Protein content of commercial human blood plasma prepared by SP3

Commercially sourced, lyophilized human blood plasma was dissolved in water and processed by single-pot solid-phase-enhanced sample preparation (SP3), a bead-based cleanup and tryptic digestion method. Peptides were analysed by label-free mass spectrometry without depletion of abundant proteins. The sample served to benchmark sample preparation methods.

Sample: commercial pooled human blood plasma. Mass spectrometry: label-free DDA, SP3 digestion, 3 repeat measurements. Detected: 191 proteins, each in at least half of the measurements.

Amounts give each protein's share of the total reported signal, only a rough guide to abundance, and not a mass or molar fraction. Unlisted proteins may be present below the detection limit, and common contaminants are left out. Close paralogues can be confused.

Albumin (ALB) [P02768]: 22%; Immunoglobulin heavy constant gamma 1 (IGHG1) [P01857]: 8.8%; Immunoglobulin heavy constant gamma 3 (IGHG3) [P01860]: 4.9%; Immunoglobulin heavy constant gamma 2 (IGHG2) [P01859]: 4.5%; Serotransferrin (TF) [P02787]: 4%; Immunoglobulin kappa constant (IGKC) [P01834]: 3.8%; Immunoglobulin heavy constant alpha 1 (IGHA1) [P01876]: 3.3%; Fibrinogen beta chain (FGB) [P02675]: 3.3%; Immunoglobulin lambda constant 2 (IGLC2) [P0DOY2]: 3.3%; Fibrinogen gamma chain (FGG) [P02679]: 2.9%; Haptoglobin (HP) [P00738]: 2.6%; Alpha-1-antitrypsin (SERPINA1) [P01009]: 2.1%; Fibrinogen alpha chain (FGA) [P02671]: 1.8%; Complement C3 (C3) [P01024]: 1.8%; Alpha-2-macroglobulin (A2M) [P01023]: 1.7%; Hemopexin (HPX) [P02790]: 1.4%; Apolipoprotein A-I (APOA1) [P02647]: 1.2%; Immunoglobulin heavy constant gamma 4 (IGHG4) [P01861]: 1.2%; Vitamin D-binding protein (GC) [P02774]: 0.96%.
Complement C4-B (C4B) [P0C0L5]: 0.79%; Immunoglobulin heavy constant mu (IGHM) [P01871]: 0.76%; Alpha-1-acid glycoprotein 1 (ORM1) [P02763]: 0.73%; Immunoglobulin kappa variable 2-29 (IGKV2-29) [A2NJV5]: 0.69%; Immunoglobulin heavy variable 3-72 (IGHV3-72) [A0A0B4J1Y9]: 0.62%; Plasminogen (PLG) [P00747]: 0.6%; Immunoglobulin kappa variable 4-1 (IGKV4-1) [P06312]: 0.6%; Immunoglobulin kappa variable 3-20 (IGKV3-20) [P01619]: 0.56%; Inter-alpha-trypsin inhibitor heavy chain H2 (ITIH2) [P19823]: 0.55%; Alpha-2-HS-glycoprotein (AHSG) [P02765]: 0.54%; Complement factor H (CFH) [P08603]: 0.53%; Immunoglobulin heavy constant alpha 2 (A2m marker) (IGHA2) [A0A0G2JMB2]: 0.5%; Immunoglobulin kappa variable 1-33 (IGKV1-33/IGKV1D-33) [P01594]: 0.48%; Alpha-1B-glycoprotein (A1BG) [P04217]: 0.47%; Ceruloplasmin (CP) [P00450]: 0.45%; Alpha-1-antichymotrypsin (SERPINA3) [P01011]: 0.44%; Alpha-1-acid glycoprotein 2 (ORM2) [P19652]: 0.43%; Apolipoprotein B-100 (APOB) [P04114]: 0.41%; Antithrombin-III (SERPINC1) [P01008]: 0.41%.
Kininogen-1 (KNG1) [P01042]: 0.41%; Transthyretin (TTR) [P02766]: 0.4%; Immunoglobulin heavy variable 3-23 (IGHV3-23) [P01764]: 0.39%; Vitronectin (VTN) [P04004]: 0.38%; Haptoglobin-related protein (HPR) [P00739]: 0.37%; Immunoglobulin heavy variable 3-9 (IGHV3-9) [P01782]: 0.37%; Plasma protease C1 inhibitor (SERPING1) [P05155]: 0.36%; Alpha-2-antiplasmin (SERPINF2) [P08697]: 0.36%; Prothrombin (F2) [P00734]: 0.36%; Beta-2-glycoprotein 1 (APOH) [P02749]: 0.35%; Immunoglobulin lambda-like polypeptide 5 (IGLL5/IGLC1) [B9A064]: 0.32%; C4b-binding protein alpha chain (C4BPA) [P04003]: 0.31%; Inter-alpha-trypsin inhibitor heavy chain H4 (ITIH4) [Q14624]: 0.31%; Fibronectin (FN1) [P02751]: 0.3%; Complement factor B (CFB) [P00751]: 0.26%; Retinol-binding protein 4 (RBP4) [P02753]: 0.26%; Immunoglobulin heavy variable 4-39 (IGHV4-39/IGHV4-38-2/IGHV4-30-4/…) [P01824]: 0.25%; Heparin cofactor 2 (SERPIND1) [P05546]: 0.25%; Serum paraoxonase/arylesterase 1 (PON1) [P27169]: 0.25%.
Inter-alpha-trypsin inhibitor heavy chain H1 (ITIH1) [P19827]: 0.24%; Protein AMBP (AMBP) [P02760]: 0.2%; Gelsolin (GSN) [P06396]: 0.19%; Angiotensinogen (AGT) [P01019]: 0.17%; Immunoglobulin heavy variable 1-69D (IGHV1-69D) [A0A0B4J2H0]: 0.17%; Serum amyloid A-4 protein (SAA4) [P35542]: 0.17%; Immunoglobulin lambda variable 1-47 (IGLV1-47) [P01700]: 0.17%; Serum amyloid P-component (APCS) [P02743]: 0.16%; Immunoglobulin heavy variable 6-1 (IGHV6-1) [A0A0B4J1U7]: 0.16%; Immunoglobulin kappa variable 3-11 (IGKV3-11/IGKV3D-11) [P04433]: 0.16%; Immunoglobulin kappa variable 2-28 (IGKV2-28/IGKV2D-28) [A0A075B6P5]: 0.16%; Immunoglobulin heavy variable 1-2 (IGHV1-2) [P23083]: 0.15%; Complement C1s subcomponent (C1S) [P09871]: 0.14%; Immunoglobulin kappa variable 2-24 (IGKV2-24/IGKV2D-24) [A0A0C4DH68]: 0.14%; Immunoglobulin kappa variable 1-5 (IGKV1-5) [P01602]: 0.13%; Histidine-rich glycoprotein (HRG) [P04196]: 0.13%; Complement C1q subcomponent subunit B (C1QB) [P02746]: 0.13%; Apolipoprotein A-IV (APOA4) [P06727]: 0.12%; Clusterin (CLU) [P10909]: 0.12%.
Complement C4-A (C4A) [P0C0L4]: 0.12%; Afamin (AFM) [P43652]: 0.12%; Immunoglobulin kappa variable 1-8 (IGKV1-8/IGKV1-9) [A0A0C4DH67]: 0.12%; Apolipoprotein E (APOE) [P02649]: 0.12%; Complement C1q subcomponent subunit C (C1QC) [P02747]: 0.11%; Ficolin-3 (FCN3) [O75636]: 0.11%; N-acetylmuramoyl-L-alanine amidase (PGLYRP2) [Q96PD5]: 0.11%; Apolipoprotein D (APOD) [P05090]: 0.1%; Immunoglobulin lambda variable 3-21 (IGLV3-21) [P80748]: 0.1%; Immunoglobulin kappa variable 1D-39 (IGKV1D-39/IGKV1-39) [P04432]: 0.1%; Immunoglobulin heavy variable 5-51 (IGHV5-51) [A0A0C4DH38]: 0.099%; Corticosteroid-binding globulin (SERPINA6) [P08185]: 0.098%; Immunoglobulin heavy variable 3-15 (IGHV3-15) [A0A0B4J1V0]: 0.088%; Hemoglobin subunit alpha (HBA1) [P69905]: 0.088%; Immunoglobulin heavy variable 3-74 (IGHV3-74) [A0A0B4J1X5]: 0.087%; Complement component C9 (C9) [P02748]: 0.087%; Coagulation factor XII (F12) [P00748]: 0.084%; Complement C1q subcomponent subunit A (C1QA) [P02745]: 0.084%; Complement C5 (C5) [P01031]: 0.081%.
Immunoglobulin kappa variable 3D-15 (IGKV3D-15) [A0A087WSY6]: 0.081%; Immunoglobulin heavy variable 2-5 (IGHV2-5) [P01817]: 0.079%; Immunoglobulin heavy variable 3-49 (IGHV3-49) [A0A0A0MS15]: 0.079%; Apolipoprotein C-I (APOC1) [P02654]: 0.078%; CD5 antigen-like (CD5L) [O43866]: 0.075%; Complement component C8 beta chain (C8B) [P07358]: 0.073%; Complement factor I (CFI) [P05156]: 0.069%; Complement component C8 alpha chain (C8A) [P07357]: 0.069%; Apolipoprotein L1 (APOL1) [O14791]: 0.067%; Zinc-alpha-2-glycoprotein (AZGP1) [P25311]: 0.065%; Complement component C8 gamma chain (C8G) [P07360]: 0.062%; Carboxypeptidase N subunit 2 (CPN2) [P22792]: 0.061%; Pigment epithelium-derived factor (SERPINF1) [P36955]: 0.06%; Kallistatin (SERPINA4) [P29622]: 0.059%; Plasma kallikrein (KLKB1) [P03952]: 0.059%; Complement factor H-related protein 1 (CFHR1) [Q03591]: 0.057%; Immunoglobulin lambda variable 3-19 (IGLV3-19) [P01714]: 0.057%; Immunoglobulin heavy variable 1/OR15-1 (non-functional) (IGHV1OR15-1) [A0A075B7D0]: 0.055%; Vitamin K-dependent protein S (PROS1) [P07225]: 0.055%.
Complement component C7 (C7) [P10643]: 0.053%; Complement component C6 (C6) [P13671]: 0.052%; Immunoglobulin kappa variable 1-17 (IGKV1-17) [P01599]: 0.052%; Apolipoprotein A-II (APOA2) [P02652]: 0.052%; Complement C1r subcomponent (C1R) [P00736]: 0.05%; Glutathione peroxidase 3 (GPX3) [P22352]: 0.048%; Immunoglobulin lambda variable 3-25 (IGLV3-25) [P01717]: 0.045%; Immunoglobulin lambda variable 1-51 (IGLV1-51) [P01701]: 0.044%; Immunoglobulin J chain (JCHAIN) [P01591]: 0.042%; Immunoglobulin heavy variable 3-33 (IGHV3-33) [P01772]: 0.042%; Inter-alpha-trypsin inhibitor heavy chain H3 (ITIH3) [Q06033]: 0.04%; Hemoglobin subunit beta (HBB) [P68871]: 0.04%; Immunoglobulin heavy variable 5-10-1 (IGHV5-10-1) [A0A0J9YXX1]: 0.036%; Galectin-3-binding protein (LGALS3BP) [Q08380]: 0.033%; Carboxypeptidase N catalytic chain (CPN1) [P15169]: 0.033%; Apolipoprotein M (APOM) [O95445]: 0.032%; Immunoglobulin heavy variable 2-70D (IGHV2-70D) [A0A0C4DH43]: 0.032%; Factor VII-activating protease (HABP2) [Q14520]: 0.031%; Insulin-like growth factor-binding protein complex acid labile subunit (IGFALS) [P35858]: 0.031%.
Immunoglobulin heavy constant delta (IGHD) [P01880]: 0.03%; Thyroxine-binding globulin (SERPINA7) [P05543]: 0.029%; Apolipoprotein(a) (LPA) [P08519]: 0.029%; Immunoglobulin heavy variable 1-18 (IGHV1-18) [A0A0C4DH31]: 0.029%; Carboxypeptidase B2 (CPB2) [Q96IY4]: 0.027%; Immunoglobulin heavy variable 2-26 (IGHV2-26) [A0A0B4J1V2]: 0.027%; Lumican (LUM) [P51884]: 0.026%; Probable non-functional immunoglobulin heavy variable 3-35 (IGHV3-35) [A0A0C4DH35]: 0.025%; Apolipoprotein C-III (APOC3) [P02656]: 0.024%; Complement C2 (C2) [P06681]: 0.024%; Coagulation factor X (F10) [P00742]: 0.023%; Tetranectin (CLEC3B) [P05452]: 0.023%; Coagulation factor XIII A chain (F13A1) [P00488]: 0.022%; Immunoglobulin kappa variable 2-30 (IGKV2-30/IGKV2D-30) [P06310]: 0.02%; Coagulation factor XIII B chain (F13B) [P05160]: 0.02%; Phosphatidylinositol-glycan-specific phospholipase D (GPLD1) [P80108]: 0.019%; Immunoglobulin lambda variable 8-61 (IGLV8-61) [A0A075B6I0]: 0.019%; Immunoglobulin heavy variable 1-24 (IGHV1-24) [A0A0C4DH33]: 0.019%; Coagulation factor IX (F9) [P00740]: 0.019%.
Leucine-rich alpha-2-glycoprotein (LRG1) [P02750]: 0.019%; Pregnancy zone protein (PZP) [P20742]: 0.017%; Immunoglobulin heavy variable 1-46 (IGHV1-46) [P01743]: 0.016%; Mannan-binding lectin serine protease 1 (MASP1) [P48740]: 0.016%; Lipopolysaccharide-binding protein (LBP) [P18428]: 0.015%; Cholinesterase (BCHE) [P06276]: 0.015%; Extracellular matrix protein 1 (ECM1) [Q16610]: 0.015%; Immunoglobulin lambda-like polypeptide 1 (IGLL1) [P15814]: 0.015%; Attractin (ATRN) [O75882]: 0.015%; Fibulin-1 (FBLN1) [P23142]: 0.015%; Immunoglobulin kappa variable 1-16 (IGKV1-16) [P04430]: 0.014%; Beta-Ala-His dipeptidase (CNDP1) [Q96KN2]: 0.013%; Selenoprotein P (SELENOP) [P49908]: 0.013%; Biotinidase (BTD) [P43251]: 0.013%; Plasma serine protease inhibitor (SERPINA5) [P05154]: 0.012%; Immunoglobulin lambda variable 4-69 (IGLV4-69) [A0A075B6H9]: 0.012%; Hepatocyte growth factor activator serine protease (HGFAC) [Q04756]: 0.011%; Phospholipid transfer protein (PLTP) [P55058]: 0.011%; Immunoglobulin heavy variable 4-4 (IGHV4-4) [A0A075B6R2]: 0.01%.
Adiponectin (ADIPOQ) [Q15848]: 0.0099%; Protein Z-dependent protease inhibitor (SERPINA10) [Q9UK55]: 0.0097%; Complement factor D (CFD) [P00746]: 0.0096%; Monocyte differentiation antigen CD14 (CD14) [P08571]: 0.0093%; Phosphatidylcholine-sterol acyltransferase (LCAT) [P04180]: 0.0086%; Vitamin K-dependent protein C (PROC) [P04070]: 0.0083%; Sex hormone-binding globulin (SHBG) [P04278]: 0.0083%; Hepatocyte growth factor-like protein (MST1) [P26927]: 0.0077%; Cholesteryl ester transfer protein (CETP) [P11597]: 0.0077%; Properdin (CFP) [P27918]: 0.0067%; EGF-containing fibulin-like extracellular matrix protein 1 (EFEMP1) [Q12805]: 0.0048%; von Willebrand factor (VWF) [P04275]: 0.0045%; Coagulation factor V (F5) [P12259]: 0.0044%; Immunoglobulin lambda variable 5-39 (IGLV5-39/IGLV5-45) [A0A0G2JS06]: 0.0042%; Sulfhydryl oxidase 1 (QSOX1) [O00391]: 0.0042%; Coagulation factor XI (F11) [P03951]: 0.0041%; Transforming growth factor-beta-induced protein ig-h3 (TGFBI) [Q15582]: 0.0036%; Beta-2-microglobulin (B2M) [P61769]: 0.0033%; Vitamin K-dependent protein Z (PROZ) [P22891]: 0.003%.
Proteoglycan 4 (PRG4) [Q92954]: 0.0025%.

Albumin, immunoglobulins, transferrin, haptoglobin and the three fibrinogen chains dominate, which is typical of undepleted plasma. The presence of fibrinogen distinguishes plasma from serum. The many immunoglobulin variable-region entries reflect the polyclonal antibody repertoire of the donor material.